## RPA3 (Replication protein A 14 kDa subunit), Homo sapiens (entries 1 to 295 of 887)

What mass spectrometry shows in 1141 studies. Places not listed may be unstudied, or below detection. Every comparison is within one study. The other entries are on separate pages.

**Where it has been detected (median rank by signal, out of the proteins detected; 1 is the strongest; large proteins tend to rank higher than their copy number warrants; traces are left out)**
OV81.2 cells; #160 of 7200 (1 study)
Flp-In 293 cells; #220 of 7700 (1 study)
HEK293 Flp-In cells; #310 of 8400 (1 study)
leukemic stem/progenitor cells; #370 of 7800 (1 study)
articular chondrocytes; #360 of 7200 (1 study)
teratoma; #260 of 3400 (1 study)
HMy2.C1R cells; #390 of 7700 (1 study)
mobilized peripheral blood CD34+ cells; #400 of 8300 (1 study)
NCI-H660 cells; #430 of 9500 (1 study)
telencephalic organoids; #390 of 5900 (1 study)
QBI-293 cells; #450 of 7000 (1 study)
differentiated neural progenitor cells; #450 of 5900 (1 study)
SCaBER cells; #430 of 5400 (1 study)
LP-1 cells; #560 of 8100 (1 study)
OV231 cells; #530 of 7200 (1 study)
OMM2.5 cells; #390 of 3400 (1 study)
colon cancer cells; #530 of 6100 (1 study)
lymphoma cell lines; #670 of 9100 (1 study)
SK-MEL-239 cells; #480 of 4700 (1 study)
Merkel cell carcinoma xenograft tumor (Homo sapiens with Mus musculus); #730 of 11000 (1 study)
OPM-2 cells; #640 of 8100 (1 study)
HMEC-1 cells; #420 of 3300 (1 study)
SK-N-BE(2)-C cells; #520 of 4700 (1 study)
Huh7 cells (Homo sapiens with Poliovirus); #330 of 1800 (1 study)
T-REx-293 cells; #700 of 7100 (2 studies, 570 to 820)
AML cells; #640 of 6000 (3 studies, 620 to 1400)
H1299 cells; #720 of 7300 (3 studies, 630 to 2600)
AMO-1 cells; #620 of 5300 (1 study)
Huh7 xenograft tumor (Homo sapiens with Mus musculus); #570 of 4400 (1 study)
A375R cells; #640 of 5600 (1 study)
HGEK-16 gingival keratinocytes (Homo sapiens with Aggregatibacter actinomycetemcomitans); #500 of 3300 (1 study)
chronic lymphocytic leukemia cells; #550 of 3800 (3 studies, 280 to 1100)
naive T cells; #660 of 5400 (1 study)
OVCAR-8 cells; #700 of 6000 (3 studies, 230 to 1200)
WaGa cells (Homo sapiens with Merkel cell polyomavirus); #600 of 4200 (1 study)
stem cell-derived islets; #650 of 4700 (1 study)
HGEK-16 gingival keratinocytes (Homo sapiens with Aggregatibacter aphrophilus); #550 of 3300 (1 study)
IMR-32 cells; #540 of 3200 (1 study)
patient-derived glioblastoma cells; #610 of 4100 (1 study)
diffuse intrinsic pontine glioma cells; #490 of 2600 (1 study)
memory T cells; #720 of 5500 (1 study)
MDA-MB-415 cells; #640 of 4000 (1 study)
HGEK-16 gingival keratinocytes; #560 of 3100 (1 study)
PeTa cells; #620 of 3700 (1 study)
Jurkat cells; #790 of 5900 (18 studies, middle half 690 to 1100)
MKL-1 cells (Homo sapiens with Merkel cell polyomavirus); #640 of 3900 (1 study)
HEK293T cells (Homo sapiens with Severe acute respiratory syndrome coronavirus 2); #750 of 5200 (1 study)
ChiPS4 cells; #650 of 3900 (1 study)
2-cell embryo; #820 of 6100 (1 study)
HGEK-16 gingival keratinocytes (Homo sapiens with Aggregatibacter aphrophilus with Aggregatibacter actinomycetemcomitans); #610 of 3300 (1 study)
AC16 cells; #860 of 6500 (2 studies, 750 to 980)
CD4+ T cells; #950 of 7700 (3 studies, 780 to 970)
double-positive cells; #820 of 5800 (1 study)
neural progenitor cells; #840 of 5700 (5 studies, 370 to 1500)
T cells; #650 of 3300 (4 studies, 240 to 1100)
neural stem cells; #1100 of 8400 (2 studies, 1000 to 1100)
BLM cells; #1000 of 7700 (1 study)
pluripotent stem cells; #880 of 5600 (1 study)
143B cells; #790 of 4500 (1 study)
OVCAR-3 cells; #1100 of 8700 (2 studies, 590 to 1600)
conventional CD4+ T cells; #650 of 3000 (1 study)
umbilical cord blood; #560 of 2200 (1 study)
skin organoid epidermis; #1000 of 7100 (1 study)
A375 cells; #900 of 5600 (16 studies, middle half 790 to 1200)
MM.1S cells; #910 of 5600 (8 studies, middle half 580 to 1400)
EGI-1 cells; #920 of 5800 (1 study)
SaOS-2 cells; #890 of 5400 (2 studies, 230 to 1600)
NT2 cells; #950 of 6100 (2 studies, 810 to 1100)
AML blasts; #930 of 5800 (2 studies, 890 to 980)
SU-DIPGXIII cells; #630 of 2600 (1 study)
HEK293T cells; #890 of 5100 (48 studies, middle half 590 to 1300)
A549-ACE2 cells (Homo sapiens with Severe acute respiratory syndrome-related coronavirus); #960 of 5700 (1 study)
OCI-AML3 cells; #840 of 4300 (3 studies, 700 to 1200)
HEK293A cells; #860 of 4400 (1 study)
SH-SY5Y cells; #1100 of 7100 (15 studies, middle half 900 to 2400)
AC16 cells (Homo sapiens with Severe acute respiratory syndrome coronavirus 2); #860 of 4400 (1 study)
A549-ACE2 cells; #960 of 5400 (2 studies, 900 to 1000)
HEK293 cells; #980 of 5500 (51 studies, middle half 740 to 1400)
A549-ACE2 cells (Homo sapiens with Severe acute respiratory syndrome coronavirus 2); #970 of 5400 (2 studies, 900 to 1000)
SUP-T1 cells; #680 of 2700 (2 studies, 480 to 880)
HCT-15 cells; #1000 of 5900 (2 studies, 300 to 1700)
MOLM-13 cells; #920 of 4800 (4 studies, 400 to 1300)
T-ALL cells; #920 of 4800 (2 studies, 510 to 1300)
peripheral blood leukocytes; #850 of 4100 (1 study)
HaCaT cells; #1000 of 5800 (5 studies, 830 to 2800)
thymus; #740 of 3100 (1 study)
CD34+ bone marrow cells; #860 of 4100 (1 study)
placenta; #680 of 2500 (1 study)
bone marrow; #850 of 3800 (2 studies, 820 to 870)
skin tumor; #1100 of 6500 (1 study)
P12-ICHIKAWA cells; #800 of 3300 (1 study)
OCI cells; #740 of 2900 (1 study)
CD4+CCR6+ T cells; #980 of 5000 (1 study)
Huh7 cells (Homo sapiens with Zika virus); #590 of 1800 (1 study)
A2780 cells; #1100 of 6100 (4 studies, 760 to 1300)
bone marrow plasma cells; #880 of 3900 (1 study)
MV4-11 cells; #1100 of 6000 (5 studies, 650 to 1200)
RS4;11 cells; #1100 of 5800 (1 study)
regulatory T cells; #780 of 3100 (1 study)
KARPAS-45 cells; #820 of 3400 (1 study)
HCC1937 cells; #900 of 4100 (1 study)
COR-L24 cells; #1300 of 8500 (1 study)
lung microvascular endothelial cells; #970 of 4600 (1 study)
neurons; #1100 of 5800 (1 study)
frontal lobe; #780 of 3000 (1 study)
A1847 cells; #960 of 4400 (1 study)
HL-60 cells; #980 of 4600 (6 studies, 330 to 2500)
iPSC-derived cardiomyocytes; #1100 of 6100 (6 studies, 250 to 2300)
HAP1 cells; #1200 of 7000 (11 studies, middle half 780 to 1900)
CD3+ T cells; #820 of 3100 (1 study)
LM3 cells; #1100 of 5300 (1 study)
K562 cells; #1100 of 5900 (23 studies, middle half 680 to 2100)
EBC-1 cells; #1000 of 5000 (2 studies, 770 to 1300)
HMC3 cells; #1300 of 8100 (2 studies, 570 to 2100)
SK-N-BE(2) cells; #1200 of 6600 (2 studies, 980 to 1400)
IMR-90 cells; #1300 of 7500 (1 study)
LOUCY cells; #900 of 3600 (1 study)
induced regulatory T cells; #880 of 3500 (1 study)
SeAx cells; #880 of 3500 (1 study)
hCMEC/D3 cells; #1100 of 5500 (2 studies)
MEG-01 cells; #1300 of 7300 (2 studies, 870 to 1700)
glioma stem cells; #1400 of 8500 (2 studies)
prostate cancer cells; #1400 of 8400 (2 studies, 800 to 2000)
CCRF-CEM cells; #910 of 3600 (1 study)
HK-2 cells (Homo sapiens with Severe acute respiratory syndrome coronavirus 2); #1000 of 4300 (1 study)
NCI-H1975 cells; #1300 of 7900 (1 study)
MDA-MB-436 cells; #620 of 1600 (1 study)
colorectal cancer organoids; #1200 of 6200 (3 studies, 410 to 2800)
LNCaP cells; #1200 of 6300 (5 studies, 410 to 2600)
MOLT-16 cells; #890 of 3400 (1 study)
Expi293F cells; #890 of 3400 (1 study)
BEAS-2B cells; #770 of 2500 (3 studies, 670 to 1000)
Panc-1 cells; #1100 of 5600 (8 studies, middle half 870 to 1300)
EA.hy926 cells; #1400 of 7900 (2 studies, 1300 to 1400)
LGG275 astrocytoma cells; #1100 of 5300 (1 study)
MelJuSo cells; #1100 of 5000 (2 studies, 610 to 1600)
MFM223 and MDA-MB-231 cells; #1300 of 6900 (1 study)
activated CD4+ T cells; #910 of 3400 (1 study)
GAMG cells; #1300 of 7000 (2 studies, 960 to 1700)
SUM159PT cells; #1200 of 6000 (4 studies, 770 to 4400)
HT-29 cells; #1400 of 8300 (4 studies, 930 to 2000)
HEL cells; #1200 of 5500 (1 study)
EOL-1 cells; #1200 of 5900 (1 study)
Ewing sarcoma cells; #1400 of 7300 (1 study)
SD-1 cells; #1200 of 5700 (1 study)
BT-474 cells; #1200 of 5800 (4 studies, 1100 to 3800)
JeKo-1 cells; #1200 of 5500 (1 study)
SCC-25 cells; #920 of 3300 (1 study)
RD cells; #1400 of 7700 (2 studies, 730 to 2100)
PEO1 cells; #1300 of 6300 (1 study)
PEER cells; #940 of 3400 (1 study)
PL-21 cells; #1200 of 5700 (1 study)
Huh7 cells (Homo sapiens with Dengue virus); #700 of 1800 (1 study)
iPSC-derived neural stem cells (Homo sapiens with Dengue virus); #630 of 1500 (1 study)
medulloblastoma; #1400 of 7700 (2 studies, 1000 to 1800)
iPSC-derived cardiomyocyte differentiation culture; #1100 of 4400 (1 study)
CD8+ T cell clones; #870 of 2800 (1 study)
H9 embryonic stem cells; #1100 of 4600 (1 study)
retina; #1100 of 4100 (2 studies, 990 to 1100)
SK-BR-3 cells; #1100 of 4500 (2 studies, 1000 to 1200)
bone marrow leukemic blasts; #770 of 2200 (1 study)
intestine; #840 of 2600 (1 study)
22Rv1 cells; #1200 of 5100 (8 studies, middle half 990 to 1600)
dental pulp; #490 of 870 (1 study)
SK-MEL-147 cells; #1500 of 8000 (1 study)
iPSC-derived podocytes; #980 of 3400 (1 study)
A431 cells; #1300 of 6200 (4 studies, 820 to 1500)
SKM-1 cells; #1300 of 6000 (1 study)
melanoma tumor; #880 of 2700 (1 study)
germinal vesicle oocytes; #1300 of 6000 (1 study)
OCI-Ly1 cells; #1500 of 7900 (1 study)
iPSC-derived neural stem cells; #660 of 1500 (1 study)
mammary epithelial and breast cancer cell lines; #1100 of 4300 (1 study)
MOLT-4 cells; #1300 of 5600 (2 studies, 1200 to 1400)
RPE1 cells; #1100 of 3800 (4 studies, 520 to 1500)
induced pluripotent stem cells; #1500 of 7200 (19 studies, middle half 970 to 2100)
HSB-2 cells; #1000 of 3300 (1 study)
RPMI-8226 cells; #1400 of 6200 (2 studies, 840 to 1900)
Kasumi-1 cells; #1200 of 5200 (2 studies, 820 to 1700)
kidney organoids; #1100 of 3800 (2 studies, 1000 to 1100)
HK-2 cells; #1200 of 4600 (2 studies, 690 to 1700)
iPSC-derived midbrain dopaminergic neurons; #1400 of 6800 (2 studies, 1100 to 1800)
PANC-1 and stellate cell co-culture; #820 of 2200 (1 study)
UT-7 cells; #1300 of 5900 (1 study)
iPSC-derived neural stem cells (Homo sapiens with Zika virus); #680 of 1500 (1 study)
iPSC-derived midbrain progenitor cells; #1400 of 6700 (1 study)
MCF-7 cells; #1200 of 4600 (32 studies, middle half 900 to 2400)
DKFZ-BT66 cells; #1300 of 5700 (1 study)
HPB-ALL cells; #1000 of 3200 (1 study)
ovary; #1100 of 3600 (2 studies, 1000 to 1100)
LN-229 cells; #960 of 2900 (1 study)
HCT116 cells; #1300 of 5400 (32 studies, middle half 990 to 1600)
U937 cells; #1300 of 5400 (6 studies, 830 to 2700)
ALL-SIL cells; #1000 of 3300 (1 study)
stratum corneum; #1100 of 3500 (1 study)
cerebral organoids; #1400 of 5700 (8 studies, middle half 1100 to 1800)
ACH-3P cells; #930 of 2600 (1 study)
SW620 cells; #1500 of 6500 (5 studies, 720 to 2700)
NB4 cells; #1300 of 4900 (2 studies, 1000 to 1600)
anterior lens capsule; #1400 of 5500 (1 study)
H441 cells; #1600 of 7700 (2 studies, 1300 to 2000)
T47D cells; #1100 of 3800 (7 studies, 620 to 3800)
gingival crevicular fluid (Homo sapiens with microbial community); #920 of 2500 (1 study)
DLD-1 cells; #1200 of 4200 (8 studies, middle half 1000 to 1500)
Ramos cells; #1300 of 4500 (5 studies, 900 to 3100)
RC-K8 cells; #1700 of 7800 (1 study)
VCaP cells; #1500 of 6300 (2 studies, 1300 to 1600)
A549 cells (Homo sapiens with Severe acute respiratory syndrome coronavirus 2); #1300 of 4500 (3 studies, 980 to 1300)
triple-negative breast cancer cells; #900 of 2300 (1 study)
ME-1 cells; #1400 of 5800 (1 study)
Huh-7 Lunet cells; #980 of 2700 (1 study)
iPS cells; #1100 of 3400 (5 studies, 810 to 1700)
melanoma cells; #1500 of 6100 (2 studies, 800 to 2200)
CD34+ hematopoietic stem/progenitor cells; #1600 of 7000 (1 study)
BeWo b30 cells; #1200 of 4000 (1 study)
SK-N-SH cells (Homo sapiens with Severe acute respiratory syndrome coronavirus 2); #1300 of 4600 (1 study)
PC-3 cells; #1600 of 6600 (8 studies, middle half 1400 to 1700)
cardiac organoids; #1400 of 5200 (2 studies, 1200 to 1600)
SW48 cells; #1100 of 3400 (1 study)
hepatic progenitor cells; #1100 of 3400 (1 study)
PLB-985 cells; #1500 of 5900 (1 study)
H460 cells; #1300 of 4800 (2 studies, 940 to 1800)
glioblastoma primary cells; #1100 of 3200 (1 study)
SW480 cells; #1600 of 6900 (7 studies, 900 to 2200)
breast; #1000 of 2600 (3 studies, 930 to 2500)
KURAMOCHI cells; #1400 of 5100 (1 study)
BJ-5ta cells; #1600 of 6400 (1 study)
OCI-AML2 cells; #1400 of 5200 (2 studies, 670 to 2200)
CD8+ T cells; #1000 of 2800 (2 studies, 600 to 1500)
SK-N-BE(2) cells (Homo sapiens with Human alphaherpesvirus 3); #1500 of 5600 (1 study)
iPSC-derived myoblasts; #1500 of 5700 (1 study)
MO3.13 cells; #890 of 2000 (3 studies, 480 to 1200)
cerebellum; #1200 of 3700 (3 studies, 940 to 2500)
middle temporal gyrus; #1100 of 3200 (1 study)
WM239A cells; #1700 of 7200 (1 study)
293T cells; #1500 of 5400 (2 studies, 760 to 2200)
DU145 cells; #1600 of 6200 (2 studies, 570 to 2600)
Panc 10.05 cells; #1500 of 5500 (1 study)
induced neurons; #1600 of 5900 (5 studies, 1100 to 4500)
ECRF24 cells; #1200 of 3300 (1 study)
ovarian tumor; #1700 of 7300 (3 studies, 1600 to 2600)
H1792 cells; #1100 of 2900 (1 study)
sensorimotor cortex; #1200 of 3200 (1 study)
epidermis of skin equivalent; #1200 of 3700 (1 study)
prostate tumor orthograft (Homo sapiens with Mus musculus); #1100 of 3000 (1 study)
endothelial colony forming cells; #1900 of 8300 (1 study)
medulloblastoma tumor; #1900 of 8300 (1 study)
embryonic stem cells; #1700 of 7100 (6 studies, 1200 to 3700)
HPAC cells; #1400 of 4300 (2 studies, 1100 to 1600)
endometrium; #1300 of 4000 (1 study)
NT2-D1 cells; #1400 of 4800 (1 study)
MM6 cells; #1600 of 5900 (1 study)
U2OS cells; #1500 of 5000 (19 studies, middle half 1200 to 2000)
tonsil; #1200 of 3600 (2 studies, 660 to 1800)
mature monocyte-derived dendritic cells (Homo sapiens with human herpesvirus 2); #1300 of 3800 (1 study)
HSC-6 cells; #1200 of 3200 (1 study)
HEL92.1.7 cells; #1600 of 5800 (1 study)
THP-1 cells (Homo sapiens with Semliki Forest virus); #1500 of 4900 (1 study)
brainstem organoids; #1200 of 3000 (1 study)
WPMY-1 cells; #1200 of 3100 (1 study)
U-87 MG cells; #1800 of 7400 (3 studies, 1200 to 2900)
glioblastoma cells; #1700 of 6400 (5 studies, 310 to 3000)
neuroblastoma cells; #1100 of 2700 (2 studies, 920 to 1300)
retinal pigment epithelium; #1800 of 7100 (1 study)
Huh1 cells; #1600 of 5900 (2 studies, 1100 to 2100)
SK-MEL-2 cells; #1700 of 6600 (1 study)
Caco-2 cells; #1500 of 4900 (6 studies, 560 to 2300)
neural stem cell spheroids; #1100 of 2600 (1 study)
T2 cells; #1500 of 4700 (1 study)
iPSC-derived macrophages; #1700 of 6100 (2 studies)
peripheral blood leukemia cells; #1600 of 5600 (3 studies, 1500 to 2000)
HPDE cells; #1100 of 2500 (1 study)
T24 cells; #1900 of 7700 (2 studies, 1400 to 2400)
menstrual blood-derived mesenchymal stem cells; #780 of 1300 (1 study)
RCC4 cells; #1700 of 6300 (1 study)
Huh7 cells; #1800 of 7000 (12 studies, middle half 1100 to 2900)
SW1990 cells; #1800 of 7000 (1 study)
gastric tumor tissue immune cells; #890 of 1600 (1 study)
neutrophils; #1200 of 3000 (4 studies, 750 to 1600)
KG-1a cells; #1700 of 6000 (1 study)
monocyte-derived mature dendritic cells; #1400 of 3900 (1 study)
tumor pericytes; #1700 of 5600 (1 study)
peripheral blood AML blasts; #1700 of 5500 (1 study)
NCI-H2030 cells; #1700 of 5600 (2 studies, 880 to 2500)
H1975 cells; #1200 of 3000 (1 study)
esophageal epithelium; #1100 of 2500 (1 study)
hepatocyte-like cells; #1300 of 3300 (1 study)
mature monocyte-derived dendritic cells; #1400 of 3800 (1 study)
RKO cells; #1800 of 6500 (6 studies, 1400 to 4700)
HUVEC-CS cells; #1700 of 5900 (1 study)
H1944 cells; #1200 of 2700 (1 study)
MIA PaCa-2 cells; #1600 of 5200 (12 studies, middle half 1400 to 2100)
lung adenocarcinoma cells; #1900 of 7100 (2 studies, 1300 to 2500)
HBEC3-KT cells; #1500 of 4600 (1 study)
lung; #1700 of 5800 (5 studies, 1300 to 4700)